Title: Mus musculus Rhpn2 – Rhophilin-2

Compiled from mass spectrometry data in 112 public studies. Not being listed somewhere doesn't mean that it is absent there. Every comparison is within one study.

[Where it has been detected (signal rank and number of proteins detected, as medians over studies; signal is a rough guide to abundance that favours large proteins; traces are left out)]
late 1-cell embryo  #180 of 5200 (2 studies)
late 2-cell embryo  #190 of 5200 (2 studies, 170 to 200)
MII oocytes  #240 of 5200 (3 studies, 220 to 250)
full-grown oocytes  #260 of 3200 (2 studies, 250 to 270)
2-cell embryo  #210 of 1800 (2 studies, 210 to 220)
1-cell embryo  #230 of 2000 (2 studies, 220 to 250)
4-cell embryo  #250 of 1700 (4 studies, 230 to 270)
8-cell embryo  #320 of 1900 (4 studies, 230 to 360)
metaphase II oocytes  #300 of 1600 (1 study)
oocytes and preimplantation embryos  #400 of 2600 (1 study)
oocytes  #390 of 2000 (8 studies, middle half 300 to 560)
mini-oocytes  #740 of 6000 (1 study)
germinal vesicle oocytes  #640 of 3800 (2 studies, 290 to 980)
morula  #610 of 2400 (4 studies, 520 to 1300)
hepatocytes  #1300 of 7600 (3 studies, 1300 to 2800)
tear fluid  #560 of 1300 (2 studies, 500 to 620)
embryo  #1200 of 5400 (2 studies, 190 to 2300)
gastric epithelial cells  #1100 of 4400 (1 study)
kidney glomerulus  #2300 of 8800 (1 study)
colon epithelial cells  #2100 of 5800 (4 studies, 1200 to 2900)
MIN6 cells  #2600 of 8300 (1 study)
colon  #2600 of 8200 (4 studies, 2400 to 4200)
pancreatic cancer organoids  #2100 of 5100 (1 study)
intestinal organoids  #2200 of 5300 (2 studies, 1900 to 2600)
distal colon  #2400 of 6000 (1 study)
colon epithelium (Mus musculus with Citrobacter rodentium)  #2500 of 6300 (1 study)
submandibular gland  #2000 of 3900 (1 study)
pancreatic islets  #2700 of 7200 (4 studies, 2000 to 3600)
small intestine  #2600 of 6000 (2 studies, 2400 to 2700)
intestinal crypts  #2200 of 4100 (1 study)
intestine  #3100 of 7600 (3 studies, 2500 to 4300)
proximal colon  #2800 of 5900 (1 study)
stomach  #3200 of 7700 (3 studies, 2700 to 5200)
ileum  #2900 of 6100 (1 study)
Paneth cells (Mus musculus with Salmonella enterica)  #2500 of 4600 (1 study)
Paneth cells  #2600 of 4600 (1 study)
large intestine  #3500 of 7300 (1 study)
colon (Mus musculus with Citrobacter rodentium)  #2800 of 4700 (1 study)
brain endothelial cells  #3500 of 7200 (1 study)
embryonic stem cells  #2900 of 4900 (8 studies, middle half 2600 to 3300)
neural retina  #3000 of 5300 (1 study)
sublingual gland  #2600 of 3900 (1 study)
posterior presomitic mesoderm  #3700 of 7400 (1 study)
spermatocytes  #3600 of 7000 (1 study)
retina  #3800 of 7300 (3 studies, 2300 to 5200)
gastruloids  #3200 of 5000 (1 study)
anterior presomitic mesoderm  #4000 of 7500 (1 study)
pancreatic cancer cells  #3900 of 7100 (1 study)
intestinal epithelial cells  #4000 of 7300 (1 study)
small cell lung cancer cells  #3500 of 5700 (1 study)
head  #3600 of 5800 (1 study)
forebrain  #4100 of 7600 (1 study)
pancreas  #4100 of 7400 (2 studies)
testis  #4200 of 7800 (4 studies, 3400 to 5200)
liver  #4000 of 6800 (14 studies, middle half 3300 to 4900)
cerebellum  #3800 of 6000 (1 study)
somites  #4200 of 7500 (1 study)
hypothalamus  #3800 of 6000 (1 study)
glomeruli  #5000 of 9700 (1 study)
hepatoma cells  #4800 of 8600 (1 study)
striatum  #4900 of 8800 (1 study)
spermatogonia  #4600 of 7300 (1 study)
brain  #5300 of 9700 (2 studies, 5200 to 5400)
MH22a cells  #4400 of 6300 (1 study)
pluripotent stem cells  #4600 of 7000 (1 study)
lung fibroblasts  #4900 of 7100 (1 study)
kidney  #6400 of 11000 (1 study)
thalamus  #6000 of 8800 (1 study)

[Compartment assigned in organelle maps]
cytoplasm  liver

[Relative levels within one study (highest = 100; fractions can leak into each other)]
2-cell embryo 100, 1-cell embryo 76, 4-cell embryo 65, metaphase II oocytes 62, down to morula 25
late 1-cell embryo 100, late 2-cell embryo 92, 4-cell embryo 88, MII oocytes 74, down to blastocyst 11
small intestine 100, stomach 92, large intestine 65, lung 35, down to brain 27

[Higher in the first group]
single pre-implantation mouse embryos; FOXO inhibitor vs none, both under mTOR inhibitor for 5 days: 2.1× (n=4)
brain of C57BL/6J mice; 4 weeks vs 1 week of age: 3.5× (n=9)
mouse embryonic stem cells (E14TG2a) differentiated towards epiblast-like cells; 24 h of epiblast-like cell induction vs untreated: 5.5× (n=4)
mouse embryonic stem cells (E14TG2a) differentiated towards epiblast-like cells; 48 h of epiblast-like cell induction vs untreated: 4.5× (n=4)
mouse embryonic stem cells (E14TG2a) differentiated towards epiblast-like cells; 72 h of epiblast-like cell induction vs untreated: 4.1× (n=4)
mouse E14Tg2a embryonic stem cells; epiblast-like stem cells (72 h) vs 2iL ground state: 2.6× (n=3)
mouse E14Tg2a embryonic stem cells; 2iL to serum/LIF for 3 days vs 2iL: 2.3× (n=3)
mouse E14Tg2a embryonic stem cells; 2iL to serum/LIF for 7 days vs 2iL: 1.9× (n=3)
epiblast-like cells differentiated for 48 h from mouse J1 embryonic stem cells vs naive mouse J1 embryonic stem cells cultured in 2i/LIF; epiblast-like cells (48 h differentiation) vs naive embryonic stem cells, both wild type: 4.1× (n=3)
mouse embryonic stem cell-derived gastruloids; 48 h vs 0 h: 2× (n=3)
mouse embryonic stem cell-derived gastruloids; 72 h vs 0 h: 1.7× (n=3)
mouse embryonic stem cell-derived gastruloids; 96 h vs 0 h: 1.5× (n=3)
mouse embryonic stem cell-derived gastruloids; 120 h vs 0 h: 2.3× (n=3)
kidney of male mice; ischemia-reperfusion injury vs sham, both on control diet: 1.8× (n=3)
livers of 5-week-old HyD-LIR flox/flox mice; hepatocyte-specific HyD-LIR-Venus expression (Alb-Cre) vs HyD-LIR flox/flox control without Cre: 8×
liver of male C57BL/6 mice; CCl4 vs olive oil control: 1.4× (n=3)
liver of mice; liver-specific Lonp1 knockout vs wild type: 1.6× (n=3)
cytoplasmic fraction of livers from 3-month-old C57BL/6 mice; hepatocyte-specific Atg7 knockout vs control: 7.1×
liver of mice; high-fat diet vs normal chow diet: 1.7× (n=8)
quiescent primary lung fibroblasts from mice, grown to confluence in culture; 32 °C vs 37 °C, both in 350 mOsm/l medium: 1.5× (n=2)
mouse embryonic fibroblast (MEF) cells; osmotic stress (sucrose 450 mosm/L, 24 h) vs control medium, both mock transfected: 2.6× (n=5)
mouse embryonic fibroblast (MEF) cells; osmotic stress (sucrose 450 mosm/L, 24 h) vs control medium, both Bpgm knockdown: 1.9× (n=5)
oocytes isolated from mouse ovaries; postnatal day 5 vs day 2: 3.6× (n=6)
oocytes isolated from mouse ovaries; postnatal day 15 vs day 10: 2.6× (n=6)
sorted male germ cells from mouse testis; early diplotene vs late pachytene spermatocytes: quantified only in Early diplotene (n=3)
in vitro cultured undifferentiated spermatogonia from mouse testis; retinoic acid (36 h) vs untreated: 1.3× (n=3)
testis of six-week-old male C57 mice; NHWD870 (4 mg/kg, 3 weeks) vs untreated: 1.5× (n=3)

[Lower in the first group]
mouse oocytes and preimplantation embryos; 8-cell embryo vs 4-cell embryo: 1.8× (n=3)
blastocysts from C57BL/6J female x PWK/PhJ male mice, cultured in vitro from 8-cell embryos vs full-grown oocytes of C57BL/6J female mice; blastocyst vs full-grown oocyte: 98× (n=2)
mouse C3H10T1/2 cells; Acly shRNA knockdown vs control: 1.7× (n=3)
EpCAM+ colonic epithelial cells sorted from distal colon of C57BL/6 mice; wild-type C. rodentium-attached cells (6 dpi) vs uninfected: 2.1× (n=3)
EpCAM+ colonic epithelial cells sorted from distal colon of C57BL/6 mice; CRM12 C. rodentium-attached cells (6 dpi) vs uninfected: 1.8× (n=3)
cultured mouse cells with mutant ZNG1 vs cultured mouse cells with wild-type ZNG1; ZNG1 mutant vs wild type, both with Beng50: 2.9× (n=4)
cultured early preimplantation embryos of mice; cycloheximide (12 h) vs untreated (12 h): 1.8× (n=2)
mouse E14Tg2a embryonic stem cells; CHIR99021 only (PD0325901 withdrawn) for 1 day vs 2iL: 2.1× (n=3)
mouse E14Tg2a embryonic stem cells; CHIR99021 only (PD0325901 withdrawn) for 3 days vs 2iL: 4.5× (n=3)
cytoplasmic fraction of livers from 3-month-old C57BL/6 mice; p62 T352A knock-in vs p62 wild type, both with hepatocyte Atg7 knockout: 7.2×
oocyte-like cells (mini-oocytes) induced in culture from mouse embryonic stem cells vs fully grown oocytes collected from ovaries of mice; 4F mini-oocytes (day 21) vs in vivo fully grown oocytes: 4.2× (n=3)
oocyte-like cells (mini-oocytes) induced in culture from mouse embryonic stem cells vs fully grown oocytes collected from ovaries of mice; 8F mini-oocytes (day 21) vs in vivo fully grown oocytes: 5.5× (n=3)
mouse oocytes and pre-implantation embryos, zona pellucida removed; morula vs 8-cell embryo: 2.4× (n=2)
sorted male germ cells from mouse testis; zygotene vs leptotene spermatocytes: 5.3× (n=3)
tears of adult female mice; corneal abrasion (18 h) vs basal, in Pax6+/+ mice: 2.3× (n=5)

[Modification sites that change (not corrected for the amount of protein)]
S654 phosphorylation (Q8BWR8): mouse embryonic stem cells grown in SILAC medium; etoposide (0.5 µM, 4 h) vs untreated: 1.8× higher (n=2)
S654 phosphorylation (Q8BWR8): mouse NMuMG mammary epithelial cells stably expressing the indicated construct; full-length Fgfr2 overexpression vs GFP: 1.5× lower (n=4)